Glucuronoxylan 4-O-methyltransferase 3 (GXM3), Arabidopsis thaliana

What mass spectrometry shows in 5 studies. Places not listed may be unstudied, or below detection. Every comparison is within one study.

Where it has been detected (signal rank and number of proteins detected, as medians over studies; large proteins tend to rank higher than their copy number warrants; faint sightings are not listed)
root | no. 1900 of 4700 (2 studies, 1700 to 2100)

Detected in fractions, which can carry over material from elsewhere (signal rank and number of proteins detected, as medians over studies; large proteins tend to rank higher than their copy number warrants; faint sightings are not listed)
root, plasma membrane | no. 380 of 4800 (1 study)

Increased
Arabidopsis thaliana Col-0 plants | nitrogen starvation vs control with nitrogen | 1.9-fold (n=4)
Arabidopsis thaliana plants | nitrogen starvation vs control with nitrogen, in atg8 nine-gene mutant | 1.8-fold (n=4)

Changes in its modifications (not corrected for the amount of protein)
K166 ubiquitination (K-ε-GG) (Q9LQ32): 10-day-old Arabidopsis thaliana seedlings | dexamethasone (10 µM, 6 h, VND7 induction) vs mock, in VND7-VP16-GR line | quantified only in VND7 DEX (n=4)
K192 ubiquitination (K-ε-GG) (Q9LQ32): 10-day-old Arabidopsis thaliana seedlings | dexamethasone (10 µM, 6 h, VND7 induction) vs mock, in VND7-VP16-GR line | quantified only in VND7 DEX (n=4)
K39 ubiquitination (K-ε-GG) (Q9LQ32): 10-day-old Arabidopsis thaliana seedlings | dexamethasone (10 µM, 6 h, VND7 induction) vs mock, in VND7-VP16-GR line | quantified only in VND7 DEX (n=4)
K98 ubiquitination (K-ε-GG) (Q9LQ32): 10-day-old Arabidopsis thaliana seedlings | dexamethasone (10 µM, 6 h, VND7 induction) vs mock, in VND7-VP16-GR line | quantified only in VND7 DEX (n=4)